== Mandibular gland proteome of Bombus terrestris queens compared with workers (rows 1–207 of 415) ==

Mandibular glands, paired exocrine glands at the base of the mandibles, were dissected from queens and workers of the buff-tailed bumble bee and analysed by label-free proteomics. In bumble bee colonies, larvae in close contact with the queen develop into workers rather than new queens (gynes). Queens and workers both feed larvae with regurgitated food, and the mandibular glands are a candidate source of the substances the queen uses to steer larval development. Queens and workers differ in size, reproductive state and behaviour, so caste differences in gland content are expected.

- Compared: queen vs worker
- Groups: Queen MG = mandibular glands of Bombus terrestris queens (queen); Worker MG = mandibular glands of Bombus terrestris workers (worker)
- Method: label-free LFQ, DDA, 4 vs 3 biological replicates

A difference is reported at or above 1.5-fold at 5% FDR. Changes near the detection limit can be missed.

Of 1912 proteins tested, 260 were higher and 155 lower in “Queen MG” than in “Worker MG”.

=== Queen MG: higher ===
lipase maturation factor 2 (XP_003394789.1): 35x, 4/4 agree; lethal(2) giant larvae protein homolog 1 isoform X4 (XP_012165799.1): 35x, 2/2 agree; nuclear protein localization protein 4 homolog (XP_003399199.1): 29x, 4/4 agree; clavesin-2 (XP_012176601.1): 26x, 4/4 agree; prenylated Rab acceptor protein 1 (XP_003399824.1): 18x, 4/4 agree; WD40 repeat-containing protein SMU1 (XP_003401407.1): 17x, 4/4 agree; glucose dehydrogenase (XP_020722788.1): 13x, 4/4 agree; protein dj-1beta (XP_003400744.3): 11x, 4/4 agree; protein dopey-1 homolog (XP_020721644.1): 10x, 4/4 agree; protein RER1 isoform X2 (XP_003394725.1): 9.4x, 4/4 agree.
selenoprotein F (XP_003396609.1): 8.4x, 4/4 agree; fumarylacetoacetate hydrolase domain-containing protein 2A isoform X2 (XP_012172350.1): 8.2x, 4/4 agree; 39S ribosomal protein L17, mitochondrial (XP_012164327.1): 7.8x, 4/4 agree; uncharacterized protein LOC105666153 (XP_012168142.1): 7.6x, 4/4 agree; uncharacterized protein C05D11.1 (XP_003399672.2): 7.6x, 4/4 agree; glutathione S-transferase (XP_012163635.1): 7.4x, 4/4 agree; prenylated Rab acceptor protein 1 (XP_003399805.1): 6.8x, 4/4 agree; 26S proteasome non-ATPase regulatory subunit 14 (XP_003394164.1): 6.3x, 4/4 agree; ubiquitin-conjugating enzyme E2 J2 (XP_003403110.1): 6.3x, 4/4 agree; venom dipeptidyl peptidase 4 isoform X2 (XP_020719892.1): 6.3x, 4/4 agree.
26S proteasome non-ATPase regulatory subunit 8 (XP_003399097.1): 6.2x, 4/4 agree; myb-like protein X (XP_020723360.1): 6.2x, 4/4 agree; CCR4-NOT transcription complex subunit 1 isoform X2 (XP_012165715.1): 6.1x, 4/4 agree; probable small nuclear ribonucleoprotein Sm D1 isoform X2 (XP_020723303.1): 6.1x, 4/4 agree; GTP-binding protein SAR1 (XP_012172029.1): 6x, 4/4 agree; probable leucine--tRNA ligase, mitochondrial (XP_003400899.1): 6x, 4/4 agree; cytochrome c oxidase assembly protein COX15 homolog (XP_020722687.1): 6x, 4/4 agree; UDP-glucuronosyltransferase 2C1 (XP_003399002.1): 5.9x, 4/4 agree; LYR motif-containing protein 4 (XP_012163232.1): 5.8x, 4/4 agree; putative ferric-chelate reductase 1 homolog isoform X2 (XP_012163762.1): 5.6x, 4/4 agree.
adenosylhomocysteinase 2 isoform X4 (XP_012165786.1): 5.6x, 4/4 agree; pseudouridine-5'-phosphatase (XP_003398404.1): 5.6x, 4/4 agree; nucleoprotein TPR (XP_012167832.1): 5.5x, 4/4 agree; RNA-binding protein with serine-rich domain 1-A (XP_012169676.1): 5.4x, 4/4 agree; mitochondrial pyruvate carrier 1 (XP_003394920.1): 5.4x, 4/4 agree; proteasome subunit beta type-5 (XP_003394930.1): 5.3x, 4/4 agree; lactoylglutathione lyase isoform X3 (XP_012175731.1): 5.2x, 3/3 agree; NADH dehydrogenase [ubiquinone] 1 beta subcomplex subunit 11, mitochondrial (XP_012165412.1): 5.2x, 4/4 agree; lysosome-associated membrane glycoprotein 1 (XP_003399282.1): 5.2x, 4/4 agree; ras-related protein Rab-8A isoform X2 (XP_003401774.2): 5.1x, 4/4 agree.
septin-2 (XP_003396019.2): 5x, 4/4 agree; biogenesis of lysosome-related organelles complex 1 subunit 2 (XP_012174137.1): 5x, 4/4 agree; calumenin-B (XP_003394533.1): 4.9x, 4/4 agree; tubulointerstitial nephritis antigen-like (XP_003394892.1): 4.8x, 4/4 agree; FAD-dependent oxidoreductase domain-containing protein 1 isoform X2 (XP_012173431.1): 4.6x, 4/4 agree; lissencephaly-1 homolog (XP_020720325.1): 4.5x, 4/4 agree; dynactin subunit 1 isoform X2 (XP_003401070.1): 4.4x, 4/4 agree; integrin-linked protein kinase homolog pat-4 (XP_003396915.1): 4.4x, 4/4 agree; probable glutamine--tRNA ligase isoform X2 (XP_003394481.1): 4.4x, 4/4 agree; 39S ribosomal protein L13, mitochondrial (XP_003393583.1): 4.3x, 4/4 agree.
1,4-alpha-glucan-branching enzyme (XP_012168502.1): 4.2x, 4/4 agree; V-type proton ATPase subunit F (XP_020720455.1): 4.2x, 4/4 agree; protein MON2 homolog isoform X2 (XP_012171818.1): 4.2x, 4/4 agree; glucosamine-6-phosphate isomerase (XP_012165008.1): 4.1x, 4/4 agree; importin subunit alpha-7 (XP_003395168.1): 4.1x, 4/4 agree; nudix hydrolase 8 (XP_020719397.1): 4.1x, 4/4 agree; uncharacterized protein LOC100649547 isoform X2 (XP_012169482.1): 4x, 4/4 agree; uncharacterized protein LOC100651683 (XP_020719667.1): 4x, 4/4 agree; methionine aminopeptidase 1 (XP_003399924.1): 3.9x, 4/4 agree; conserved oligomeric Golgi complex subunit 4 (XP_012164143.1): 3.9x, 4/4 agree.
proton-coupled amino acid transporter-like protein pathetic isoform X2 (XP_020718372.1): 3.8x, 4/4 agree; beta-ureidopropionase (XP_003403150.1): 3.8x, 4/4 agree; 14-3-3 protein zeta isoform X3 (XP_020720616.1): 3.8x, 4/4 agree; uncharacterized protein LOC100645203 (XP_003397877.1): 3.8x, 4/4 agree; trafficking protein particle complex subunit 3 (XP_003398227.1): 3.8x, 4/4 agree; uncharacterized protein LOC100648250 (XP_020719453.1): 3.8x, 4/4 agree; probable phospholipid hydroperoxide glutathione peroxidase (XP_003395542.1): 3.7x, 4/4 agree; putative transferase CAF17 homolog, mitochondrial (XP_003395598.1): 3.7x, 4/4 agree; clustered mitochondria protein homolog (XP_003394626.1): 3.7x, 4/4 agree; 39S ribosomal protein L28, mitochondrial (XP_003394847.1): 3.7x, 4/4 agree.
programmed cell death protein 6 isoform X2 (XP_003393865.1): 3.7x, 4/4 agree; calcyphosin-like protein isoform X2 (XP_020722931.1): 3.7x, 4/4 agree; uncharacterized protein LOC100646039 (XP_003401102.1): 3.6x, 4/4 agree; dehydrogenase/reductase SDR family protein 7-like (XP_012176035.1): 3.6x, 4/4 agree; eukaryotic translation initiation factor 3 subunit H (XP_003397263.1): 3.6x, 4/4 agree; peroxiredoxin-6 (XP_003397773.1): 3.6x, 4/4 agree; myelin P2 protein isoform X2 (XP_003393834.1): 3.5x, 4/4 agree; N-acetylglucosamine-6-phosphate deacetylase (XP_012164756.1): 3.5x, 4/4 agree; pre-mRNA-processing factor 39 (XP_003395470.1): 3.5x, 4/4 agree; uncharacterized protein LOC100645203 (XP_003397931.1): 3.5x, 4/4 agree.
prostaglandin E synthase 3 (XP_003399641.1): 3.5x, 4/4 agree; U6 snRNA-associated Sm-like protein LSm4 (XP_020720261.1): 3.4x, 4/4 agree; uncharacterized protein LOC100647287 (XP_003393695.1): 3.4x, 4/4 agree; conserved oligomeric Golgi complex subunit 6 (XP_003396764.1): 3.4x, 4/4 agree; 60S ribosomal protein L12 (XP_012163114.1): 3.4x, 4/4 agree; ATP synthase subunit g, mitochondrial (XP_003395898.2): 3.4x, 4/4 agree; protein PTCD3 homolog, mitochondrial (XP_012172173.1): 3.3x, 4/4 agree; unc-112-related protein (XP_012164055.1): 3.3x, 4/4 agree; 2-oxoisovalerate dehydrogenase subunit alpha, mitochondrial (XP_003395400.3): 3.3x, 4/4 agree; SUMO-activating enzyme subunit 2 (XP_003398219.1): 3.3x, 4/4 agree.
1-acyl-sn-glycerol-3-phosphate acyltransferase gamma (XP_003395337.1): 3.3x, 4/4 agree; V-type proton ATPase subunit C isoform X1 (XP_012163854.1): 3.3x, 4/4 agree; mitochondrial glutamate carrier 1 isoform X2 (XP_012164458.1): 3.3x, 4/4 agree; cytochrome P450 6k1-like, partial (XP_003403397.3): 3.3x, 4/4 agree; armadillo repeat-containing protein 8 isoform X2 (XP_003396356.1): 3.3x, 4/4 agree; NADH dehydrogenase [ubiquinone] 1 alpha subcomplex subunit 6 (XP_003394248.1): 3.3x, 4/4 agree.

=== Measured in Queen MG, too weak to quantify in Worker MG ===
clustered mitochondria protein homolog (XP_003394619.1): 4/4 replicates; probable glucosamine 6-phosphate N-acetyltransferase (XP_003395831.1): 4/4 replicates; U1 small nuclear ribonucleoprotein A (XP_003401626.1): 4/4 replicates; transmembrane protein 19 isoform X2 (XP_003398999.1): 4/4 replicates; sodium- and chloride-dependent transporter XTRP3 isoform X2 (XP_003402428.1): 4/4 replicates; myosin heavy chain, non-muscle isoform X2 (XP_012176286.1): 4/4 replicates; protein sly1 homolog (XP_012175544.1): 4/4 replicates; uncharacterized protein LOC100650343 isoform X2 (XP_012172139.1): 4/4 replicates; glutamate--cysteine ligase catalytic subunit (XP_020720739.1): 4/4 replicates; IST1 homolog (XP_020718791.1): 4/4 replicates.
aldehyde dehydrogenase, dimeric NADP-preferring (XP_012167568.1): 4/4 replicates; ubiquitin-conjugating enzyme E2 J2 (XP_003403106.1): 4/4 replicates; probable citrate synthase 2, mitochondrial isoform X1 (XP_012170622.1): 4/4 replicates; vesicle-fusing ATPase 1 isoform X1 (XP_003401921.1): 4/4 replicates; proton-coupled amino acid transporter-like protein pathetic isoform X2 (XP_020718375.1): 4/4 replicates.

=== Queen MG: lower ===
dolichyl-diphosphooligosaccharide--protein glycosyltransferase subunit 1 (XP_012166787.1): 12x, 4/4 agree; peroxisomal biogenesis factor 3 (XP_012173751.1): 12x, 2/2 agree; L-allo-threonine aldolase-like isoform X1 (XP_020724252.1): 12x, 4/4 agree; protein ROP isoform X1 (XP_003399203.1): 11x, 3/3 agree; vesicle transport protein GOT1B (XP_003396642.1): 11x, 4/4 agree; UPF0568 protein C14orf166 homolog (XP_012172918.1): 9.3x, 2/2 agree; protein arginine N-methyltransferase 1 isoform X3 (XP_020718660.1): 7.6x, 2/2 agree; UTP--glucose-1-phosphate uridylyltransferase isoform X1 (XP_012173213.1): 7.3x, 4/4 agree; protein couch potato (XP_012166132.1): 7.2x, 4/4 agree; signal recognition particle 14 kDa protein (XP_012164077.1): 6.9x, 2/2 agree; protein BCCIP homolog isoform X2 (XP_012173894.1): 5.6x, 3/3 agree; ER lumen protein-retaining receptor (XP_012168479.1): 5.5x, 3/3 agree; toll-interacting protein (XP_003403035.1): 5.4x, 4/4 agree; uncharacterized protein LOC100649724 isoform X8 (XP_020724364.1): 5.3x, 4/4 agree; methylosome protein 50 (XP_012166041.1): 5.1x, 4/4 agree; aspartate--tRNA ligase, cytoplasmic (XP_012171589.1): 4.7x, 4/4 agree; chloride intracellular channel exc-4 (XP_012171276.1): 4.6x, 4/4 agree.
signal recognition particle receptor subunit alpha homolog (XP_003398033.1): 4.3x, 4/4 agree; mannose-1-phosphate guanyltransferase alpha-A (XP_003400729.1): 4x, 4/4 agree; eukaryotic translation initiation factor 3 subunit K (XP_003393301.1): 3.9x, 3/3 agree; cytochrome b-c1 complex subunit 7 (XP_003398397.1): 3.9x, 3/3 agree; UPF0568 protein C14orf166 homolog (XP_012172937.1): 3.7x, 2/2 agree; UDP-galactose translocator (XP_020719053.1): 3.6x, 4/4 agree; prefoldin subunit 3 (XP_003392985.1): 3.6x, 3/3 agree; hydroxymethylglutaryl-CoA synthase 1 (NP_001295236.1): 3.5x, 2/2 agree; long-chain fatty acid transport protein 4 (XP_012163303.1): 3.5x, 3/3 agree; elongin-B (XP_003395116.1): 3.5x, 3/3 agree; laminin subunit alpha (XP_003396491.1): 3.5x, 4/4 agree; guanine nucleotide-binding protein G(i) subunit alpha (XP_003393087.1): 3.5x, 4/4 agree; protein Mo25 isoform X2 (XP_012167270.1): 3.5x, 3/3 agree; ADP-ribosylation factor-like protein 8B-A (XP_003399576.1): 3.4x, 2/2 agree; transmembrane protein 177 (XP_003398947.1): 3.4x, 4/4 agree; probable signal peptidase complex subunit 2 (XP_003398294.1): 3.3x, 4/4 agree; adenylate kinase (XP_003397436.1): 3.3x, 3/3 agree.
uncharacterized protein LOC100651802 (XP_020719400.1): 3.3x, 4/4 agree; integrin alpha-PS1 isoform X2 (XP_003399723.1): 3.3x, 4/4 agree; dihydrolipoyllysine-residue acetyltransferase component of pyruvate dehydrogenase complex, mitochondrial (XP_003402984.1): 3.3x, 4/4 agree; venom dipeptidyl peptidase 4 isoform X2 (XP_020719893.1): 3.2x, 4/4 agree; protein flightless-1 isoform X3 (XP_020718910.1): 3.2x, 4/4 agree; LDLR chaperone boca (XP_012166560.1): 3.2x, 4/4 agree; PC4 and SFRS1-interacting protein isoform X2 (XP_012166190.2): 3.2x, 4/4 agree; fatty acid-binding protein, liver isoform X2 (XP_020720277.1): 3.2x, 4/4 agree; triokinase/FMN cyclase (XP_012174229.1): 3.1x, 4/4 agree; trichohyalin (XP_003400660.1): 3.1x, 4/4 agree; proteasome subunit alpha type-3 (XP_003397948.1): 3x, 2/2 agree; viral IAP-associated factor homolog (XP_012163696.1): 2.9x, 4/4 agree; PRA1 family protein 3 (XP_003393700.1): 2.9x, 2/2 agree; protein lethal(2)essential for life (XP_012169991.1): 2.9x, 4/4 agree; apyrase (XP_012171563.1): 2.9x, 4/4 agree; sodium-coupled monocarboxylate transporter 1 (XP_020722378.1): 2.9x, 4/4 agree; 40S ribosomal protein S21 (XP_012176096.1): 2.8x, 3/3 agree.
heat shock protein 83 (XP_003393173.1): 2.7x, 4/4 agree; eukaryotic translation initiation factor 3 subunit H (XP_003397253.1): 2.7x, 4/4 agree; protein RER1 isoform X2 (XP_003394736.1): 2.7x, 4/4 agree; endoplasmic reticulum resident protein 29 (XP_012174353.1): 2.7x, 4/4 agree; FAD-dependent oxidoreductase domain-containing protein 1 isoform X2 (XP_012173460.1): 2.6x, 4/4 agree; SUMO-activating enzyme subunit 2 (XP_003398221.1): 2.6x, 4/4 agree; transmembrane protein 214-A (XP_003397555.1): 2.6x, 4/4 agree; cytochrome P450 9e2 (XP_003393391.1): 2.6x, 4/4 agree; very long-chain specific acyl-CoA dehydrogenase, mitochondrial (XP_003397432.1): 2.6x, 4/4 agree; 40S ribosomal protein S9 (XP_012171890.1): 2.6x, 4/4 agree; serine/threonine-protein phosphatase 6 catalytic subunit (XP_003402357.1): 2.6x, 4/4 agree; cytochrome c1, heme protein, mitochondrial (XP_012168061.1): 2.5x, 4/4 agree; vacuolar protein sorting-associated protein 4B (XP_003396274.1): 2.5x, 4/4 agree; ATP synthase subunit g, mitochondrial (XP_003395896.1): 2.5x, 4/4 agree; protein ROP isoform X1 (XP_003399202.1): 2.5x, 4/4 agree; palmitoyl-protein thioesterase 1 (XP_012169523.1): 2.5x, 4/4 agree; uncharacterized protein LOC100651887 (XP_020720698.1): 2.5x, 2/2 agree.
serine proteinase stubble (XP_020719751.1): 2.5x, 3/3 agree; thioredoxin domain-containing protein 17 (XP_003394564.1): 2.5x, 4/4 agree; mannose-6-phosphate isomerase (XP_020720595.1): 2.4x, 4/4 agree; cytoplasmic dynein 1 light intermediate chain 1 isoform X2 (XP_003402246.1): 2.4x, 4/4 agree; transcription factor A, mitochondrial (XP_003394113.1): 2.4x, 4/4 agree; conserved oligomeric Golgi complex subunit 5 isoform X1 (XP_003402295.1): 2.4x, 4/4 agree; RAD50-interacting protein 1 (XP_003399449.1): 2.4x, 4/4 agree; puromycin-sensitive aminopeptidase isoform X1 (XP_003396881.1): 2.4x, 4/4 agree; TP53-regulating kinase isoform X2 (XP_012165730.1): 2.4x, 3/3 agree; NADPH--cytochrome P450 reductase (XP_012173161.1): 2.4x, 4/4 agree; peptidyl-prolyl cis-trans isomerase (XP_012168601.1): 2.3x, 4/4 agree; UPF0568 protein C14orf166 homolog (XP_012172902.1): 2.3x, 4/4 agree; isocitrate dehydrogenase (XP_003392933.1): 2.3x, 4/4 agree; 39S ribosomal protein L13, mitochondrial (XP_003393587.1): 2.3x, 4/4 agree; 1-acyl-sn-glycerol-3-phosphate acyltransferase gamma (XP_003395373.1): 2.3x, 4/4 agree; C-1-tetrahydrofolate synthase, cytoplasmic isoform X3 (XP_012164280.1): 2.3x, 4/4 agree; ADP-ribosylation factor 1 (XP_003396371.1): 2.2x, 4/4 agree.
signal peptidase complex subunit 1 (XP_012165923.1): 2.2x, 3/3 agree; N-alpha-acetyltransferase 25, NatB auxiliary subunit (XP_012167081.1): 2.2x, 4/4 agree; NADH dehydrogenase [ubiquinone] 1 alpha subcomplex subunit 5 (XP_012164090.1): 2.2x, 4/4 agree; thyrotropin-releasing hormone-degrading ectoenzyme isoform X2 (XP_020723466.1): 2.2x, 4/4 agree; vesicle transport protein GOT1B (XP_003396627.1): 2.2x, 4/4 agree; uncharacterized protein LOC100645722 (XP_012167650.1): 2.2x, 4/4 agree; protein BCCIP homolog isoform X2 (XP_012173908.1): 2.2x, 4/4 agree; GMP synthase [glutamine-hydrolyzing] (XP_012170950.1): 2.2x, 4/4 agree; cyclic GMP-AMP synthase isoform X2 (XP_003396559.2): 2.1x, 4/4 agree; uncharacterized protein LOC100648523 (XP_020720804.1): 2.1x, 4/4 agree; 40S ribosomal protein S8 (XP_003397410.1): 2.1x, 4/4 agree.

The proteins higher in queen glands do not share a single pathway: they include proteasome regulatory subunits (PSMD14, PSMD8), early secretory-pathway factors such as SAR1, RER1 and a sly1 homolog, splicing factors, and a venom dipeptidyl peptidase 4. Proteins of the endoplasmic reticulum also appear among those lower in queens, including the signal recognition particle 14 kDa protein, the ER lumen protein-retaining receptor and an oligosaccharyltransferase subunit. Distinct proteins sharing the same annotation sometimes move in opposite directions, as with two entries named vesicle transport protein GOT1B.